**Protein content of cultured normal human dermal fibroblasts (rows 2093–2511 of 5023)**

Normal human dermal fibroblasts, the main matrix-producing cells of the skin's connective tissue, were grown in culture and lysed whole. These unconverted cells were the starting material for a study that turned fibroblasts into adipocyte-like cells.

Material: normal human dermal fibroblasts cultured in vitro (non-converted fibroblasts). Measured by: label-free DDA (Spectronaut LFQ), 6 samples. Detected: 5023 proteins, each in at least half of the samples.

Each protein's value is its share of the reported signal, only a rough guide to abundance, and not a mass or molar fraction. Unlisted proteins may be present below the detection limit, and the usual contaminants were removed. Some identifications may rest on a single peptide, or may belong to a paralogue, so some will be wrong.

gene,description,abundance (ppm),seen in
BPNT2,"Golgi-resident adenosine 3',5'-bisphosphate 3'-phosphatase",64,6/6
NIBAN1,Protein Niban 1,64,6/6
CRAT,Carnitine O-acetyltransferase,64,6/6
BDH2,Dehydrogenase/reductase SDR family member 6,64,6/6
MRPL3,Large ribosomal subunit protein uL3m,64,6/6
NFS1,Cysteine desulfurase,64,6/6
MPI,Mannose-6-phosphate isomerase,64,6/6
COL3A1,Collagen alpha-1(III) chain,64,6/6
C1S,Complement C1s subcomponent,64,6/6
NDUFA7,NADH dehydrogenase [ubiquinone] 1 alpha subcomplex subunit 7,64,6/6
NT5C,"5'(3')-deoxyribonucleotidase, cytosolic type",64,6/6
RECQL,ATP-dependent DNA helicase Q1,64,6/6
NAA35,"N-alpha-acetyltransferase 35, NatC auxiliary subunit",64,6/6
PPIL1,Peptidyl-prolyl cis-trans isomerase-like 1,64,6/6
ZC2HC1A,Zinc finger C2HC domain-containing protein 1A,63,6/6
CLIP1,CAP-Gly domain-containing linker protein 1,63,6/6
JAM3,Junctional adhesion molecule C,63,6/6
EMC1,ER membrane protein complex subunit 1,63,6/6
AP3M1,AP-3 complex subunit mu-1,63,6/6
APOOL,MICOS complex subunit MIC27,63,6/6
LUC7L,Putative RNA-binding protein Luc7-like 1,63,6/6
RWDD1,RWD domain-containing protein 1,63,6/6
PMVK,Phosphomevalonate kinase,63,6/6
PHLDB2,Pleckstrin homology-like domain family B member 2,63,6/6
DNAJC11,DnaJ homolog subfamily C member 11,63,6/6
MTX1,Metaxin-1,63,6/6
FKBP11,Peptidyl-prolyl cis-trans isomerase FKBP11,63,6/6
NID2,Nidogen-2,63,6/6
AACS,Acetoacetyl-CoA synthetase,63,6/6
SMARCA5,SWI/SNF-related matrix-associated actin-dependent regulator of chromatin subfamily A member 5,62,6/6
SNRNP70,U1 small nuclear ribonucleoprotein 70 kDa,62,6/6
PGM2L1,"Glucose 1,6-bisphosphate synthase",62,6/6
STAM2,Signal transducing adapter molecule 2,62,6/6
RABEP2,Rab GTPase-binding effector protein 2,62,6/6
RAB1B,Ras-related protein Rab-1B,62,6/6
PSMB10,Proteasome subunit beta type-10,62,6/6
ANXA3,Annexin A3,62,6/6
SUPV3L1,"ATP-dependent RNA helicase SUPV3L1, mitochondrial",62,6/6
CSK,Tyrosine-protein kinase CSK,62,6/6
FAM98A,Protein FAM98A,62,6/6
RARS2,"Probable arginine--tRNA ligase, mitochondrial",62,5/6
FLII,Protein flightless-1 homolog,62,6/6
MRPL10,Large ribosomal subunit protein uL10m,62,6/6
WDR82,WD repeat-containing protein 82,62,6/6
RAB34,Ras-related protein Rab-34,62,6/6
DDX6,Probable ATP-dependent RNA helicase DDX6,62,6/6
ADRM1,Proteasomal ubiquitin receptor ADRM1,61,6/6
PDCD10,Programmed cell death protein 10,61,6/6
FAS,Tumor necrosis factor receptor superfamily member 6,61,6/6
GOLGA5,Golgin subfamily A member 5,61,6/6
ADSL,Adenylosuccinate lyase,61,6/6
CHST14,Carbohydrate sulfotransferase 14,61,6/6
PYCR2,Pyrroline-5-carboxylate reductase 2,61,6/6
RPL32,Large ribosomal subunit protein eL32,61,6/6
PDZRN3,E3 ubiquitin-protein ligase PDZRN3,61,6/6
HSD17B11,Estradiol 17-beta-dehydrogenase 11,61,6/6
MTREX,Exosome RNA helicase MTR4,61,6/6
WNK1,Serine/threonine-protein kinase WNK1,61,6/6
ARFGAP3,ADP-ribosylation factor GTPase-activating protein 3,61,6/6
RABGAP1,Rab GTPase-activating protein 1,61,6/6
SVIL,Supervillin,61,6/6
NAA50,N-alpha-acetyltransferase 50,61,6/6
DCTD,Deoxycytidylate deaminase,61,6/6
CRLF1,Cytokine receptor-like factor 1,61,6/6
FAHD2A,"Oxaloacetate tautomerase FAHD2A, mitochondrial",61,6/6
CIAPIN1,Anamorsin,61,6/6
ADD3,Gamma-adducin,61,6/6
PDE12,"2',5'-phosphodiesterase 12",61,6/6
CAB39,Calcium-binding protein 39,60,6/6
SOAT1,Sterol O-acyltransferase 1,60,6/6
NCK1,SH2/SH3 adapter protein NCK1,60,6/6
CHKB,Choline/ethanolamine kinase,60,6/6
MBOAT7,Membrane-bound acylglycerophosphatidylinositol O-acyltransferase MBOAT7,60,6/6
LBR,Delta(14)-sterol reductase LBR,60,6/6
ANK2,Ankyrin 2,60,6/6
LRCH3,DISP complex protein LRCH3,60,6/6
INF2,Inverted formin-2,60,6/6
SPR,Sepiapterin reductase,60,6/6
NEMF,Ribosome quality control complex subunit NEMF,60,6/6
RPL36,Large ribosomal subunit protein eL36,60,6/6
CYP1B1,Cytochrome P450 1B1,60,6/6
HTATIP2,Protein HTATIP2,60,6/6
PHLDB1,Pleckstrin homology-like domain family B member 1,60,6/6
GLRX,Glutaredoxin-1,60,6/6
DNAJC13,DnaJ homolog subfamily C member 13,60,6/6
LAMTOR2,Ragulator complex protein LAMTOR2,59,6/6
CPQ,Carboxypeptidase Q,59,6/6
JPT1,Jupiter microtubule associated homolog 1,59,6/6
EPN1,Epsin-1,59,6/6
ERAP2,Endoplasmic reticulum aminopeptidase 2,59,6/6
TXLNG,Gamma-taxilin,59,5/6
TBC1D24,TBC1 domain family member 24,59,6/6
PDCD4,Programmed cell death protein 4,59,6/6
RAE1,mRNA export factor RAE1,59,6/6
MVK,Mevalonate kinase,59,6/6
PRPSAP1,Phosphoribosyl pyrophosphate synthase-associated protein 1,59,6/6
EIF3J,Eukaryotic translation initiation factor 3 subunit J,59,6/6
DNAJC8,DnaJ homolog subfamily C member 8,59,6/6
CKAP5,Cytoskeleton-associated protein 5,59,6/6
PNPT1,"Polyribonucleotide nucleotidyltransferase 1, mitochondrial",59,6/6
SRRM2,Serine/arginine repetitive matrix protein 2,59,6/6
RBM39,RNA-binding protein 39,59,6/6
GREM1,Gremlin-1,59,6/6
BROX,BRO1 domain-containing protein BROX,59,6/6
CDC42BPB,Serine/threonine-protein kinase MRCK beta,59,6/6
BRCC3,Lys-63-specific deubiquitinase BRCC36,59,6/6
TM9SF4,Transmembrane 9 superfamily member 4,59,6/6
HS1BP3,HCLS1-binding protein 3,59,6/6
TUBGCP2,Gamma-tubulin complex component 2,59,6/6
PLPP3,Phospholipid phosphatase 3,58,6/6
CAPN5,Calpain-5,58,6/6
TCEA1,Transcription elongation factor A protein 1,58,6/6
ANP32E,Acidic leucine-rich nuclear phosphoprotein 32 family member E,58,6/6
SKIC2,Superkiller complex protein 2,58,6/6
PLSCR3,Phospholipid scramblase 3,58,6/6
STX8,Syntaxin-8,58,6/6
USP7,Ubiquitin carboxyl-terminal hydrolase 7,58,6/6
MICAL1,[F-actin]-monooxygenase MICAL1,58,6/6
EPS15,Epidermal growth factor receptor substrate 15,58,6/6
TPR,Nucleoprotein TPR,58,6/6
HMOX2,Heme oxygenase 2,58,6/6
DHRS4,Dehydrogenase/reductase SDR family member 4,58,6/6
ABCC1,Multidrug resistance-associated protein 1,58,6/6
MTX2,Metaxin-2,58,6/6
PPP4R1,Serine/threonine-protein phosphatase 4 regulatory subunit 1,58,6/6
MEMO1,Protein MEMO1,58,6/6
PLCB4,"1-phosphatidylinositol 4,5-bisphosphate phosphodiesterase beta-4",58,6/6
RER1,Protein RER1,58,6/6
GNA13,Guanine nucleotide-binding protein subunit alpha-13,58,6/6
PPP1R9B,Neurabin-2,58,6/6
SLIT3,Slit homolog 3 protein,58,6/6
FLOT1,Flotillin-1,58,6/6
COX7C,"Cytochrome c oxidase subunit 7C, mitochondrial",57,6/6
HOOK3,Protein Hook homolog 3,57,6/6
RABGGTB,Geranylgeranyl transferase type-2 subunit beta,57,6/6
FYCO1,FYVE and coiled-coil domain-containing protein 1,57,6/6
CPT2,"Carnitine O-palmitoyltransferase 2, mitochondrial",57,6/6
NUP62,Nuclear pore glycoprotein p62,57,6/6
PSPC1,Paraspeckle component 1,57,6/6
INPP1,Inositol polyphosphate 1-phosphatase,57,6/6
DNAAF5,Dynein axonemal assembly factor 5,57,6/6
SNCG,Gamma-synuclein,57,6/6
YBX3,Y-box-binding protein 3,57,6/6
FNDC3B,Fibronectin type III domain-containing protein 3B,57,6/6
RPE,Ribulose-phosphate 3-epimerase,57,6/6
ZC3HAV1,"Zinc finger CCCH-type containing, antiviral 1",57,6/6
LYPLA1,Acyl-protein thioesterase 1,57,6/6
CYBC1,Cytochrome b-245 chaperone 1,57,6/6
CCDC22,Coiled-coil domain-containing protein 22,57,6/6
MEAK7,MTOR-associated protein MEAK7,57,6/6
CLIC6,Chloride intracellular channel protein 6,57,6/6
NFATC4,"Nuclear factor of activated T-cells, cytoplasmic 4",57,6/6
SCO2,"Protein SCO2 homolog, mitochondrial",57,6/6
RASA1,Ras GTPase-activating protein 1,57,6/6
UEVLD,Ubiquitin-conjugating enzyme E2 variant 3,57,6/6
COL16A1,Collagen alpha-1(XVI) chain,57,6/6
ACAD9,"Complex I assembly factor ACAD9, mitochondrial",57,6/6
IDH3G,"Isocitrate dehydrogenase [NAD] subunit gamma, mitochondrial",57,6/6
FADS1,Acyl-CoA (8-3)-desaturase,57,6/6
SLC33A1,Acetyl-coenzyme A transporter 1,57,6/6
SELENOM,Selenoprotein M,57,6/6
TUBG1,Tubulin gamma-1 chain,57,6/6
ARHGEF7,Rho guanine nucleotide exchange factor 7,56,6/6
LARP4B,La-related protein 4B,56,6/6
DNPH1,5-hydroxymethyl-dUMP N-hydrolase,56,6/6
PELO,Protein pelota homolog,56,6/6
XRCC4,DNA repair protein XRCC4,56,5/6
SNRPF,Small nuclear ribonucleoprotein F,56,6/6
TRAPPC2L,Trafficking protein particle complex subunit 2-like protein,56,6/6
IKBKB,Inhibitor of nuclear factor kappa-B kinase subunit beta,56,6/6
NDUFV2,"NADH dehydrogenase [ubiquinone] flavoprotein 2, mitochondrial",56,6/6
MRPL58,Large ribosomal subunit protein mL62,56,6/6
RUFY3,Protein RUFY3,56,6/6
UBE4A,Ubiquitin conjugation factor E4 A,56,6/6
UBXN1,UBX domain-containing protein 1,56,6/6
ATP5F1EP2,"ATP synthase subunit epsilon-like protein, mitochondrial",56,6/6
SEPHS1,"Selenide, water dikinase 1",56,6/6
ERLEC1,Endoplasmic reticulum lectin 1,56,6/6
COG5,Conserved oligomeric Golgi complex subunit 5,56,6/6
GHITM,Growth hormone-inducible transmembrane protein,56,6/6
ASMTL,Probable bifunctional dTTP/UTP pyrophosphatase/methyltransferase protein,56,6/6
CTTNBP2NL,CTTNBP2 N-terminal-like protein,56,6/6
MYG1,MYG1 exonuclease,56,6/6
UBLCP1,Ubiquitin-like domain-containing CTD phosphatase 1,56,6/6
PPCS,Phosphopantothenate--cysteine ligase,56,6/6
SCUBE3,"Signal peptide, CUB and EGF-like domain-containing protein 3",56,6/6
SLC35B2,Adenosine 3'-phospho 5'-phosphosulfate transporter 1,56,6/6
MYBBP1A,Myb-binding protein 1A,56,6/6
TGFBR2,TGF-beta receptor type-2,56,6/6
SYNJ2BP,Synaptojanin-2-binding protein,56,6/6
MAP2K4,Dual specificity mitogen-activated protein kinase kinase 4,56,6/6
TMOD2,Tropomodulin-2,56,6/6
DDX19A,ATP-dependent RNA helicase DDX19A,56,6/6
TBCE,Tubulin-specific chaperone E,56,6/6
ARB2A,Cotranscriptional regulator ARB2A,55,5/6
GOLGA1,Golgin subfamily A member 1,55,6/6
IGFBP3,Insulin-like growth factor-binding protein 3,55,6/6
PCK2,"Phosphoenolpyruvate carboxykinase [GTP], mitochondrial",55,6/6
UBTF,Nucleolar transcription factor 1,55,6/6
HPCAL1,Hippocalcin-like protein 1,55,6/6
GGCX,Vitamin K-dependent gamma-carboxylase,55,5/6
TMEM205,Transmembrane protein 205,55,6/6
LTBP2,Latent-transforming growth factor beta-binding protein 2,55,6/6
SMTN,Smoothelin,55,6/6
RIC8A,Chaperone Ric-8A,55,6/6
FAM162A,Protein FAM162A,55,6/6
PACS1,Phosphofurin acidic cluster sorting protein 1,55,6/6
SDC2,Syndecan-2,55,6/6
TRIM21,E3 ubiquitin-protein ligase TRIM21,55,6/6
OXA1L,Mitochondrial inner membrane protein OXA1L,55,6/6
RBM14,RNA-binding protein 14,55,6/6
EIF2B1,Translation initiation factor eIF2B subunit alpha,55,6/6
NTAN1,Protein N-terminal asparagine amidohydrolase,55,6/6
DNM1,Dynamin-1,55,6/6
EPB41L1,Band 4.1-like protein 1,55,6/6
NECAP2,Adaptin ear-binding coat-associated protein 2,55,6/6
YES1,Tyrosine-protein kinase Yes,54,6/6
SGCE,Sarcoglycan epsilon,54,6/6
ACADM,"Medium-chain specific acyl-CoA dehydrogenase, mitochondrial",54,6/6
AGK,"Acylglycerol kinase, mitochondrial",54,6/6
SLC12A4,Solute carrier family 12 member 4,54,6/6
HSPB8,Heat shock protein beta-8,54,6/6
RRAGC,Ras-related GTP-binding protein C,54,6/6
SYAP1,Synapse-associated protein 1,54,6/6
EXOC1,Exocyst complex component 1,54,6/6
SRP54,Signal recognition particle subunit SRP54,54,6/6
WDR18,WD repeat-containing protein 18,54,6/6
COX15,Heme A synthase COX15,54,6/6
DKC1,H/ACA ribonucleoprotein complex subunit DKC1,54,6/6
DLG1,Disks large homolog 1,54,6/6
PLCG1,"1-phosphatidylinositol 4,5-bisphosphate phosphodiesterase gamma-1",54,6/6
MAVS,Mitochondrial antiviral-signaling protein,54,6/6
WASF2,Actin-binding protein WASF2,54,6/6
SUMF2,Inactive C-alpha-formylglycine-generating enzyme 2,54,6/6
CAV2,Caveolin-2,54,6/6
TMBIM1,Protein lifeguard 3,54,6/6
CHMP3,Charged multivesicular body protein 3,54,6/6
PRKRA,Interferon-inducible double-stranded RNA-dependent protein kinase activator A,54,6/6
MRPL24,Large ribosomal subunit protein uL24m,54,6/6
MRPS5,Small ribosomal subunit protein uS5m,53,6/6
DDX21,Nucleolar RNA helicase 2,53,6/6
GFM1,"Elongation factor G, mitochondrial",53,6/6
SF1,Splicing factor 1,53,6/6
COG6,Conserved oligomeric Golgi complex subunit 6,53,6/6
QTRT1,Queuine tRNA-ribosyltransferase catalytic subunit 1,53,5/6
SORD,Sorbitol dehydrogenase,53,6/6
NDUFA9,"NADH dehydrogenase [ubiquinone] 1 alpha subcomplex subunit 9, mitochondrial",53,6/6
ALG14,UDP-N-acetylglucosamine transferase subunit ALG14,53,6/6
COA3,"Cytochrome c oxidase assembly factor 3 homolog, mitochondrial",53,6/6
HTATSF1,17S U2 SnRNP complex component HTATSF1,53,6/6
RRAGB/RRAGA,Ras-related GTP-binding protein B,53,6/6
PDPK1,3-phosphoinositide-dependent protein kinase 1,53,6/6
DDI2,Protein DDI1 homolog 2,53,6/6
LLGL1,Lethal(2) giant larvae protein homolog 1,53,6/6
SEC24A,Protein transport protein Sec24A,53,6/6
NUDT9,"ADP-ribose pyrophosphatase, mitochondrial",53,6/6
RAB11FIP5,RAB11 family interacting protein 5,53,6/6
DR1,Protein Dr1,53,5/6
PLCD1,"1-phosphatidylinositol 4,5-bisphosphate phosphodiesterase delta-1",53,6/6
RPS6KA3,Ribosomal protein S6 kinase alpha-3,53,6/6
MYO9B,Unconventional myosin-IXb,53,6/6
SRSF9,Serine/arginine-rich splicing factor 9,53,6/6
YIPF5,Protein YIPF5,53,6/6
IDH3B,"Isocitrate dehydrogenase [NAD] subunit beta, mitochondrial",52,6/6
SRP72,Signal recognition particle subunit SRP72,52,6/6
ABRACL,Costars family protein ABRACL,52,4/6
SEMA7A,Semaphorin-7A,52,6/6
VTI1B,Vesicle transport through interaction with t-SNAREs homolog 1B,52,6/6
RAB24,Ras-related protein Rab-24,52,4/6
NHLRC2,NHL repeat-containing protein 2,52,6/6
PCYT1A,Choline-phosphate cytidylyltransferase A,52,6/6
STX18,Syntaxin-18,52,6/6
VPS45,Vacuolar protein sorting 45 homolog,52,6/6
LMAN2L,VIP36-like protein,52,6/6
SNTB1,Beta-1-syntrophin,52,6/6
C3,Complement C3,52,6/6
CTPS1,CTP synthase 1,52,6/6
ALG5,Dolichyl-phosphate beta-glucosyltransferase,52,6/6
NUDCD1,NudC domain-containing protein 1,52,6/6
ABCF1,ATP-binding cassette sub-family F member 1,52,6/6
COMMD4,COMM domain-containing protein 4,52,6/6
NUB1,NEDD8 ultimate buster 1,52,5/6
LMBRD1,Lysosomal cobalamin transport escort protein LMBD1,52,5/6
STRN,Striatin,52,6/6
TBL2,Transducin beta-like protein 2,52,6/6
FSTL1,Follistatin-related protein 1,52,6/6
NCS1,Neuronal calcium sensor 1,52,6/6
TOMM40,Mitochondrial import receptor subunit TOM40 homolog,52,6/6
RCC1,Regulator of chromosome condensation,51,6/6
NDE1,Nuclear distribution protein nudE homolog 1,51,6/6
PSG5,Pregnancy specific beta-1-glycoprotein 5,51,6/6
ACBD3,Golgi resident protein GCP60,51,6/6
ARL2BP,ADP-ribosylation factor-like protein 2-binding protein,51,6/6
AGPAT4,1-acyl-sn-glycerol-3-phosphate acyltransferase delta,51,5/6
CHP1,Calcineurin B homologous protein 1,51,6/6
OSBPL3,Oxysterol-binding protein-related protein 3,51,6/6
SEC24C,Protein transport protein Sec24C,51,6/6
EPS8,Epidermal growth factor receptor kinase substrate 8,51,6/6
SMARCA2,SWI/SNF-related matrix-associated actin-dependent regulator of chromatin subfamily A member 2,51,6/6
CACNA2D1,Voltage-dependent calcium channel subunit alpha-2/delta-1,51,6/6
HK2,Hexokinase-2,51,6/6
NRDC,Nardilysin,51,6/6
BUB3,Mitotic checkpoint protein BUB3,51,6/6
CUL3,Cullin-3,51,6/6
ITGA11,Integrin alpha-11,51,6/6
HCCS,Holocytochrome c-type synthase,51,6/6
GAS6,Growth arrest-specific protein 6,51,6/6
EHBP1,EH domain-binding protein 1,51,6/6
TBC1D13,TBC1 domain family member 13,51,6/6
DOCK1,Dedicator of cytokinesis protein 1,51,6/6
ALDH6A1,"Methylmalonate-semialdehyde/malonate-semialdehyde dehydrogenase [acylating], mitochondrial",51,6/6
TUBA1C,Tubulin alpha-1C chain,51,6/6
CUL1,Cullin-1,51,6/6
ACADSB,"Short/branched chain specific acyl-CoA dehydrogenase, mitochondrial",51,6/6
SRC,Proto-oncogene tyrosine-protein kinase Src,51,6/6
KDSR,3-ketodihydrosphingosine reductase,51,6/6
MRPS26,Small ribosomal subunit protein mS26,50,6/6
STX5,Syntaxin-5,50,6/6
RAB31,Ras-related protein Rab-31,50,6/6
MTA2,Metastasis-associated protein MTA2,50,6/6
PURB,Transcriptional regulator protein Pur-beta,50,6/6
RMDN1,Regulator of microtubule dynamics protein 1,50,6/6
SCRIB,Protein scribble homolog,50,6/6
SPECC1L,Cytospin-A,50,6/6
RBMS1,"RNA-binding motif, single-stranded-interacting protein 1",50,6/6
PXDN,Peroxidasin homolog,50,6/6
ARHGEF17,Rho guanine nucleotide exchange factor 17,50,6/6
MOCS2,Molybdopterin synthase sulfur carrier subunit,50,6/6
COMMD8,COMM domain-containing protein 8,50,6/6
SLC16A1,Monocarboxylate transporter 1,50,6/6
ABHD10,"Palmitoyl-protein thioesterase ABHD10, mitochondrial",50,6/6
EBP,"3-beta-hydroxysteroid-Delta(8),Delta(7)-isomerase",50,6/6
RBM27,RNA-binding protein 27,50,6/6
PEX14,Peroxisomal membrane protein PEX14,50,6/6
TMEM97,Sigma intracellular receptor 2,50,6/6
PXK,PX domain-containing protein kinase-like protein,50,6/6
PPP6R1,Serine/threonine-protein phosphatase 6 regulatory subunit 1,50,6/6
NHERF2,Na(+)/H(+) exchange regulatory cofactor NHE-RF2,50,6/6
DTD1,D-aminoacyl-tRNA deacylase 1,50,6/6
DST,Dystonin,50,6/6
CDK5,Cyclin-dependent kinase 5,50,6/6
TOMM34,Mitochondrial import receptor subunit TOM34,50,6/6
NDUFS5,NADH dehydrogenase [ubiquinone] iron-sulfur protein 5,50,6/6
PRPF40A,Pre-mRNA-processing factor 40 homolog A,50,6/6
TAX1BP1,Tax1-binding protein 1,50,6/6
MCU,"Calcium uniporter protein, mitochondrial",50,6/6
EIF2B2,Translation initiation factor eIF2B subunit beta,49,6/6
ZFR,Zinc finger RNA-binding protein,49,6/6
GNAQ,Guanine nucleotide-binding protein G(q) subunit alpha,49,6/6
PIP4K2C,Phosphatidylinositol 5-phosphate 4-kinase type-2 gamma,49,6/6
SGTB,Small glutamine-rich tetratricopeptide repeat-containing protein beta,49,6/6
SKIC3,Superkiller complex protein 3,49,6/6
GGPS1,Geranylgeranyl pyrophosphate synthase,49,6/6
MAP2K3,Dual specificity mitogen-activated protein kinase kinase 3,49,6/6
MVD,Diphosphomevalonate decarboxylase,49,6/6
MPST,3-mercaptopyruvate sulfurtransferase,49,6/6
ERGIC3,Endoplasmic reticulum-Golgi intermediate compartment protein 3,49,6/6
EXOC8,Exocyst complex component 8,49,6/6
PBLD,Phenazine biosynthesis-like domain-containing protein,49,6/6
DFFA,DNA fragmentation factor subunit alpha,49,6/6
SLC25A4,ADP/ATP translocase 1,49,6/6
DIAPH2,Protein diaphanous homolog 2,49,6/6
CCS,Copper chaperone for superoxide dismutase,49,6/6
ATP2C1,Calcium-transporting ATPase type 2C member 1,49,6/6
TSPAN6,Tetraspanin-6,49,6/6
MRPS22,Small ribosomal subunit protein mS22,49,6/6
GALNT7,N-acetylgalactosaminyltransferase 7,49,6/6
EIF2A,Eukaryotic translation initiation factor 2A,48,6/6
CIAO1,Probable cytosolic iron-sulfur protein assembly protein CIAO1,48,6/6
ERGIC2,Endoplasmic reticulum-Golgi intermediate compartment protein 2,48,6/6
CASP3,Caspase-3,48,6/6
CYP20A1,Cytochrome P450 20A1,48,6/6
RANBP2,E3 SUMO-protein ligase RanBP2,48,6/6
COMMD7,COMM domain-containing protein 7,48,6/6
FHL3,Four and a half LIM domains protein 3,48,6/6
MAP4K4,Mitogen-activated protein kinase kinase kinase kinase 4,48,6/6
RFT1,Man(5)GlcNAc(2)-PP-dolichol translocation protein RFT1,48,6/6
PSMD10,26S proteasome non-ATPase regulatory subunit 10,48,6/6
MTR,Methionine synthase,48,6/6
NDUFB10,NADH dehydrogenase [ubiquinone] 1 beta subcomplex subunit 10,48,6/6
XRN1,5'-3' exoribonuclease 1,48,6/6
MPDZ,Multiple PDZ domain protein,48,6/6
ILVBL,2-hydroxyacyl-CoA lyase 2,48,6/6
PAF1,RNA polymerase II-associated factor 1 homolog,48,6/6
JAK1,Tyrosine-protein kinase JAK1,48,6/6
PLEKHA5,Pleckstrin homology domain-containing family A member 5,48,6/6
SYNJ2,Synaptojanin-2,48,6/6
PRPF3,U4/U6 small nuclear ribonucleoprotein Prp3,48,6/6
COMMD6,COMM domain-containing protein 6,48,6/6
IL6ST,Interleukin-6 receptor subunit beta,48,6/6
FMR1,Fragile X messenger ribonucleoprotein 1,48,6/6
VPS36,Vacuolar protein-sorting-associated protein 36,47,6/6
YIF1A,Protein YIF1A,47,6/6
LPIN1,Phosphatidate phosphatase LPIN1,47,6/6
CNOT10,CCR4-NOT transcription complex subunit 10,47,6/6
LEMD2,LEM domain-containing protein 2,47,6/6
TMTC3,Protein O-mannosyl-transferase TMTC3,47,6/6
PGM2,Phosphopentomutase,47,6/6
ALDH3A2,Aldehyde dehydrogenase family 3 member A2,47,6/6
TIAL1,Nucleolysin TIAR,47,6/6
NT5DC2,5'-nucleotidase domain-containing protein 2,47,6/6
SF3A2,Splicing factor 3A subunit 2,47,6/6
PTP4A2,Protein tyrosine phosphatase type IVA 2,47,6/6
UBXN6,UBX domain-containing protein 6,47,6/6
CCAR2,Cell cycle and apoptosis regulator protein 2,47,6/6
ALG13,UDP-N-acetylglucosamine transferase subunit ALG13,47,6/6
TRNT1,"CCA tRNA nucleotidyltransferase 1, mitochondrial",47,6/6
RBX1,E3 ubiquitin-protein ligase RBX1,47,6/6
ARPIN,Arpin,47,6/6
THBS2,Thrombospondin-2,47,6/6
GUSB,Beta-glucuronidase,47,6/6
LCLAT1,Lysocardiolipin acyltransferase 1,47,6/6
H6PD,GDH/6PGL endoplasmic bifunctional protein,47,6/6
PIP5K1C,Phosphatidylinositol 4-phosphate 5-kinase type-1 gamma,47,6/6
ALDH1B1,"Aldehyde dehydrogenase X, mitochondrial",47,6/6
MICOS13,MICOS complex subunit MIC13,47,6/6
EXOC7,Exocyst complex component 7,47,6/6
IMPDH1,Inosine-5'-monophosphate dehydrogenase 1,46,6/6
PLXNA3,Plexin-A3,46,6/6